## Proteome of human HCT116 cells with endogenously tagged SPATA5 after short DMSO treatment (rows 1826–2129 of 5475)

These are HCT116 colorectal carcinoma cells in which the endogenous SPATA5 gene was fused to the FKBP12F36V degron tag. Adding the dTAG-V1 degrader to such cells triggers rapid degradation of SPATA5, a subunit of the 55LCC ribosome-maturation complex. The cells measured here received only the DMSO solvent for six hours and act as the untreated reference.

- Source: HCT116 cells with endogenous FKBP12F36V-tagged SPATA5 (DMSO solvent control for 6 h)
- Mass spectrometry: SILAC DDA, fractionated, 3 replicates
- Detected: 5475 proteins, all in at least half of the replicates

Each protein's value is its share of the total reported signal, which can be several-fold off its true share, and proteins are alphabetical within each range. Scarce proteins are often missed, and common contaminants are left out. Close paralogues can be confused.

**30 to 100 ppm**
- ABCC1, Multidrug resistance-associated protein 1
- ACOX1, Peroxisomal acyl-coenzyme A oxidase 1
- ADPRS, ADP-ribosylhydrolase ARH3
- AGL, Glycogen debranching enzyme
- AHNAK2, Protein AHNAK2
- AKAP13, A-kinase anchor protein 13
- AKAP8L, A-kinase anchor protein 8-like
- ALG1, Chitobiosyldiphosphodolichol beta-mannosyltransferase
- ANKHD1, Ankyrin repeat and KH domain-containing protein 1
- AP1M1, AP-1 complex subunit mu-1
- AP2A2, AP-2 complex subunit alpha-2
- AP2M1, AP-2 complex subunit mu
- AQR, RNA helicase aquarius
- ARF4, ADP-ribosylation factor 4
- ARF5, ADP-ribosylation factor 5
- ARHGEF16, Rho guanine nucleotide exchange factor 16
- ARID1A, AT-rich interactive domain-containing protein 1A
- ARPC2, Actin-related protein 2/3 complex subunit 2
- ARPC3, Actin-related protein 2/3 complex subunit 3
- ARPC4, Actin-related protein 2/3 complex subunit 4
- ASCC3, Activating signal cointegrator 1 complex subunit 3
- ASL, Argininosuccinate lyase
- ATAD1, Outer mitochondrial transmembrane helix translocase
- BAX, Apoptosis regulator BAX
- BCAS2, Pre-mRNA-splicing factor SPF27
- BIN1, Myc box-dependent-interacting protein 1
- BIRC6, Dual E2 ubiquitin-conjugating enzyme/E3 ubiquitin-protein ligase BIRC6
- BLM, RecQ-like DNA helicase BLM
- BTAF1, TATA-binding protein-associated factor 172
- C12orf57, Protein C10
- CAPZA2, F-actin-capping protein subunit alpha-2
- CBX1, Chromobox protein homolog 1
- CCDC137, Coiled-coil domain-containing protein 137
- CDK4, Cyclin-dependent kinase 4
- CDK5RAP1, Mitochondrial tRNA methylthiotransferase CDK5RAP1
- CDKN2AIPNL, CDKN2AIP N-terminal-like protein
- CHAMP1, Chromosome alignment-maintaining phosphoprotein 1
- CHMP4B, Charged multivesicular body protein 4b
- CHMP5, Charged multivesicular body protein 5
- CLPB, ClpB family mitochondrial disaggregase
- COG2, Conserved oligomeric Golgi complex subunit 2
- COG3, Conserved oligomeric Golgi complex subunit 3
- COPS7B, COP9 signalosome complex subunit 7b
- CORO7, Coronin-7
- COX17, Cytochrome c oxidase copper chaperone
- CPD, Carboxypeptidase D
- CPSF3, Cleavage and polyadenylation specificity factor subunit 3
- CSNK1D, Casein kinase I isoform delta
- CSTF1, Cleavage stimulation factor subunit 1
- CSTF2, Cleavage stimulation factor subunit 2
- CSTF2T, Cleavage stimulation factor subunit 2 tau variant
- CTBP2, C-terminal-binding protein 2
- CTNNBL1, Beta-catenin-like protein 1
- CUL2, Cullin-2
- CXADR, Coxsackievirus and adenovirus receptor
- CYB5A, Cytochrome b5
- CYB5B, Cytochrome b5 type B
- CYB5R1, NADH-cytochrome b5 reductase 1
- CZIB, CXXC motif containing zinc binding protein
- DAG1, Dystroglycan 1
- DARS2, Aspartate--tRNA ligase, mitochondrial
- DCAF1, DDB1- and CUL4-associated factor 1
- DCBLD2, Discoidin, CUB and LCCL domain-containing protein 2
- DCP1A, mRNA-decapping enzyme 1A
- DDAH2, Putative hydrolase DDAH2
- DDX31, ATP-dependent DNA helicase DDX31
- DNAJC11, DnaJ homolog subfamily C member 11
- DNAJC13, DnaJ homolog subfamily C member 13
- DNMBP, Dynamin-binding protein
- DPM1, Dolichol-phosphate mannosyltransferase subunit 1
- DPY30, Protein dpy-30 homolog
- DRAP1, Dr1-associated corepressor
- DYNC1LI1, Cytoplasmic dynein 1 light intermediate chain 1
- DYNC1LI2, Cytoplasmic dynein 1 light intermediate chain 2
- DYNLL1, Dynein light chain 1, cytoplasmic
- ECI2, Enoyl-CoA delta isomerase 2
- ECPAS, Proteasome adapter and scaffold protein ECM29
- EDC3, Enhancer of mRNA-decapping protein 3
- EIF2B1, Translation initiation factor eIF2B subunit alpha
- EIF2B2, Translation initiation factor eIF2B subunit beta
- EIF3J, Eukaryotic translation initiation factor 3 subunit J
- EIF4G3, Eukaryotic translation initiation factor 4 gamma 3
- EML2, Echinoderm microtubule-associated protein-like 2
- ERLIN1, Erlin-1
- EXOSC6, Exosome complex component MTR3
- EXOSC7, Exosome complex component RRP42
- FAHD1, Oxaloacetate tautomerase FAHD1, mitochondrial
- FAHD2A/FAHD2B, Oxaloacetate tautomerase FAHD2A, mitochondrial
- FASTKD2, FAST kinase domain-containing protein 2, mitochondrial
- FAT1, Protocadherin Fat 1
- FDFT1, Squalene synthase
- FTL, Ferritin light chain
- FXR2, RNA-binding protein FXR2
- GCLC, Glutamate--cysteine ligase catalytic subunit
- GDAP1, Ganglioside-induced differentiation-associated protein 1
- GGH, Gamma-glutamyl hydrolase
- GIGYF2, GRB10-interacting GYF protein 2
- GLMN, Glomulin
- GNA13, Guanine nucleotide-binding protein subunit alpha-13
- GNB2, Guanine nucleotide-binding protein G(I)/G(S)/G(T) subunit beta-2
- GOPC, Golgi-associated PDZ and coiled-coil motif-containing protein
- GPC1, Glypican-1
- GPHN, Gephyrin
- GPS1, COP9 signalosome complex subunit 1
- GTF2B, Transcription initiation factor IIB
- H1-10, Histone H1.10
- HCCS, Holocytochrome c-type synthase
- HDAC2, Histone deacetylase 2
- HINT2, Adenosine 5'-monophosphoramidase HINT2
- HK2, Hexokinase-2
- HLA-C, HLA class I histocompatibility antigen, C alpha chain
- HMGA2, High mobility group protein HMGI-C
- HMGCS1, Hydroxymethylglutaryl-CoA synthase, cytoplasmic
- HSDL1, Inactive hydroxysteroid dehydrogenase-like protein 1
- HSPA12A, Heat shock 70 kDa protein 12A
- HTATIP2, Protein HTATIP2
- HTATSF1, 17S U2 SnRNP complex component HTATSF1
- HTRA2, Serine protease HTRA2, mitochondrial
- ICAM1, Intercellular adhesion molecule 1
- IL18, Interleukin-18
- IMP3, U3 small nucleolar ribonucleoprotein protein IMP3
- IMPA1, Inositol monophosphatase 1
- IRF2BPL, Probable E3 ubiquitin-protein ligase IRF2BPL
- JMJD6, Bifunctional arginine demethylase and lysyl-hydroxylase JMJD6
- JUNB, Transcription factor JunB
- KDM3B, Lysine-specific demethylase 3B
- KIF4A, Chromosome-associated kinesin KIF4A
- KPNA4, Importin subunit alpha-3
- LARP4B, La-related protein 4B
- LGALS3, Galectin-3
- LLGL1, Lethal(2) giant larvae protein homolog 1
- LMAN2, Vesicular integral-membrane protein VIP36
- LRRC1, Leucine-rich repeat-containing protein 1
- LSM12, Protein LSM12
- M6PR, Cation-dependent mannose-6-phosphate receptor
- MAIP1, m-AAA protease-interacting protein 1, mitochondrial
- MAPT, Microtubule-associated protein tau
- MARCKSL1, MARCKS-related protein
- METTL3, N(6)-adenosine-methyltransferase catalytic subunit METTL3
- MFF, Mitochondrial fission factor
- MIA3, Transport and Golgi organization protein 1 homolog
- MPI, Mannose-6-phosphate isomerase
- MRPL17, Large ribosomal subunit protein bL17m
- MRPL28, Large ribosomal subunit protein bL28m
- MRPL3, Large ribosomal subunit protein uL3m
- MRPL43, Large ribosomal subunit protein mL43
- MRPL48, Large ribosomal subunit protein mL48
- MRPL49, Large ribosomal subunit protein mL49
- MRPL53, Large ribosomal subunit protein mL53
- MRPS26, Small ribosomal subunit protein mS26
- MRPS5, Small ribosomal subunit protein uS5m
- MSI2, RNA-binding protein Musashi homolog 2
- MTA1, Metastasis-associated protein MTA1
- MTPAP, Poly(A) RNA polymerase, mitochondrial
- MTX1, Metaxin-1
- MTX2, Metaxin-2
- MYL1/MYL3, Myosin light chain 1/3, skeletal muscle isoform
- NAPG, Gamma-soluble NSF attachment protein
- NDUFA2, NADH dehydrogenase [ubiquinone] 1 alpha subcomplex subunit 2
- NDUFA7, NADH dehydrogenase [ubiquinone] 1 alpha subcomplex subunit 7
- NDUFAF4, NADH dehydrogenase [ubiquinone] 1 alpha subcomplex assembly factor 4
- NDUFB6, NADH dehydrogenase [ubiquinone] 1 beta subcomplex subunit 6
- NDUFC2/NDUFC2-KCTD14, NADH dehydrogenase [ubiquinone] 1 subunit C2
- NELFCD, Negative elongation factor C/D
- NENF, Neudesin
- NIPSNAP2, Protein NipSnap homolog 2
- NIT2, Omega-amidase NIT2
- NLE1, Notchless protein homolog 1
- NMD3, 60S ribosomal export protein NMD3
- NUDCD1, NudC domain-containing protein 1
- NUP160, Nuclear pore complex protein Nup160
- NUP58, Nucleoporin p58/p45
- NUP85, Nuclear pore complex protein Nup85
- OCLN, Occludin
- OGT, UDP-N-acetylglucosamine--peptide N-acetylglucosaminyltransferase 110 kDa subunit
- OSBPL3, Oxysterol-binding protein-related protein 3
- OXCT1, Succinyl-CoA:3-ketoacid coenzyme A transferase 1, mitochondrial
- OXSR1, Serine/threonine-protein kinase OSR1
- PALM2AKAP2, PALM2-AKAP2 fusion protein
- PARN, Poly(A)-specific ribonuclease PARN
- PC, Pyruvate carboxylase, mitochondrial
- PCBD1, Pterin-4-alpha-carbinolamine dehydratase
- PCYOX1, Prenylcysteine oxidase 1
- PDCD6, Programmed cell death protein 6
- PEX14, Peroxisomal membrane protein PEX14
- PFDN4, Prefoldin subunit 4
- PHF3, PHD finger protein 3
- PHLDB2, Pleckstrin homology-like domain family B member 2
- PICALM, Phosphatidylinositol-binding clathrin assembly protein
- PIP4K2C, Phosphatidylinositol 5-phosphate 4-kinase type-2 gamma
- PIR, Pirin
- PITPNA, Phosphatidylinositol transfer protein alpha isoform
- PLD3, 5'-3' exonuclease PLD3
- PLOD1, Procollagen-lysine,2-oxoglutarate 5-dioxygenase 1
- PNPLA6, Patatin-like phospholipase domain-containing protein 6
- POLD4, DNA polymerase delta subunit 4
- POLDIP2, Polymerase delta-interacting protein 2
- POLR2E, DNA-directed RNA polymerases I, II, and III subunit RPABC1
- POLR2H, DNA-directed RNA polymerases I, II, and III subunit RPABC3
- PPAN, Suppressor of SWI4 1 homolog
- PPFIA1, Liprin-alpha-1
- PPIH, Peptidyl-prolyl cis-trans isomerase H
- PPIL4, Peptidyl-prolyl cis-trans isomerase-like 4
- PPP1CB, Serine/threonine-protein phosphatase PP1-beta catalytic subunit
- PPP1R13L, RelA-associated inhibitor
- PPP1R2/PPP1R2B, Protein phosphatase inhibitor 2
- PPP1R8, Nuclear inhibitor of protein phosphatase 1
- PPP2R5D, Serine/threonine-protein phosphatase 2A 56 kDa regulatory subunit delta isoform
- PPT1, Palmitoyl-protein thioesterase 1
- PRKACA, cAMP-dependent protein kinase catalytic subunit alpha
- PRKRA, Interferon-inducible double-stranded RNA-dependent protein kinase activator A
- PRP4K, Serine/threonine-protein kinase PRP4 homolog
- PRPSAP2, Phosphoribosyl pyrophosphate synthase-associated protein 2
- PTBP3, Polypyrimidine tract-binding protein 3
- PTK2, Focal adhesion kinase 1
- PUM1, Pumilio homolog 1
- QDPR, Dihydropteridine reductase
- RAB21, Ras-related protein Rab-21
- RAB35, Ras-related protein Rab-35
- RAB8A, Ras-related protein Rab-8A
- RAI14, Ankycorbin
- RALA, Ras-related protein Ral-A
- RANBP3, Ran-binding protein 3
- RBM15, RNA-binding protein 15
- RBM3, RNA-binding protein 3
- RBM34, RNA-binding protein 34
- RBM42, RNA-binding protein 42
- RECQL5, ATP-dependent DNA helicase Q5
- RELA, Transcription factor p65
- RFC1, Replication factor C subunit 1
- RFC3, Replication factor C subunit 3
- RFC5, Replication factor C subunit 5
- RGS10, Regulator of G-protein signaling 10
- RHOG, Rho-related GTP-binding protein RhoG
- RNF40, E3 ubiquitin-protein ligase BRE1B
- RPA3, Replication protein A 14 kDa subunit
- RPL26L1, Ribosomal protein uL24-like
- RPL37A, Large ribosomal subunit protein eL43
- RSU1, Ras suppressor protein 1
- S100A2, Protein S100-A2
- SCARB1, Scavenger receptor class B member 1
- SCLY, Selenocysteine lyase
- SCRN1, Secernin-1
- SEC11A, Signal peptidase complex catalytic subunit SEC11A
- SEC16A, Protein transport protein Sec16A
- SEC63, Translocation protein SEC63 homolog
- SEPHS1, Selenide, water dikinase 1
- SH3GLB2, Endophilin-B2
- SLC25A13, Electrogenic aspartate/glutamate antiporter SLC25A13, mitochondrial
- SLC38A2, Sodium-coupled neutral amino acid symporter 2
- SLC4A1AP, Kanadaptin
- SMARCD2, SWI/SNF-related matrix-associated actin-dependent regulator of chromatin subfamily D member 2
- SMARCE1, SWI/SNF-related matrix-associated actin-dependent regulator of chromatin subfamily E member 1
- SMC2, Structural maintenance of chromosomes protein 2
- SMPD4, Sphingomyelin phosphodiesterase 4
- SNAP23, Synaptosomal-associated protein 23
- SNCG, Gamma-synuclein
- SNRPD1, Small nuclear ribonucleoprotein Sm D1
- SNRPF, Small nuclear ribonucleoprotein F
- SNX9, Sorting nexin-9
- SPTLC1, Serine palmitoyltransferase 1
- SRPRA, Signal recognition particle receptor subunit alpha
- SRSF5, Serine/arginine-rich splicing factor 5
- SRXN1, Sulfiredoxin-1
- STAM, Signal transducing adapter molecule 1
- STX12, Syntaxin-12
- TBCE, Tubulin-specific chaperone E
- TBL1XR1, F-box-like/WD repeat-containing protein TBL1XR1
- TCAF1, TRPM8 channel-associated factor 1
- TFIP11, Tuftelin-interacting protein 11
- THOC6, THO complex subunit 6
- TMED2, Transmembrane emp24 domain-containing protein 2
- TMED7, Transmembrane emp24 domain-containing protein 7
- TNKS1BP1, 182 kDa tankyrase-1-binding protein
- TOMM6, Mitochondrial import receptor subunit TOM6 homolog
- TOP2A, DNA topoisomerase 2-alpha
- TRA2A, Transformer-2 protein homolog alpha
- TRIM33, E3 ubiquitin-protein ligase TRIM33
- TRIM47, E3 ubiquitin-protein ligase TRIM47
- TRIOBP, TRIO and F-actin-binding protein
- TRIP11, Thyroid receptor-interacting protein 11
- TRMT1, tRNA (guanine(26)-N(2))-dimethyltransferase
- TRUB1, Pseudouridylate synthase TRUB1
- TTC1, Tetratricopeptide repeat protein 1
- TUBB, Tubulin beta chain
- TUBG1/TUBG2, Tubulin gamma-1 chain
- UBA5, Ubiquitin-like modifier-activating enzyme 5
- UBE2Z, Ubiquitin-conjugating enzyme E2 Z
- UBTF, Nucleolar transcription factor 1
- UBXN7, UBX domain-containing protein 7
- UFL1, E3 UFM1-protein ligase 1
- UFM1, Ubiquitin-fold modifier 1
- URB1, Nucleolar pre-ribosomal-associated protein 1
- USP15, Ubiquitin carboxyl-terminal hydrolase 15
- UTP6, U3 small nucleolar RNA-associated protein 6 homolog
- VAMP3, Vesicle-associated membrane protein 3
- VAMP8, Vesicle-associated membrane protein 8
- VCPIP1, Deubiquitinating protein VCPIP1
- VDAC3, Non-selective voltage-gated ion channel VDAC3
- WRNIP1, ATPase WRNIP1
- YAP1, Transcriptional coactivator YAP1
- ZC3H14, Zinc finger CCCH domain-containing protein 14
- ZC3H15, Zinc finger CCCH domain-containing protein 15
- ZW10, Centromere/kinetochore protein zw10 homolog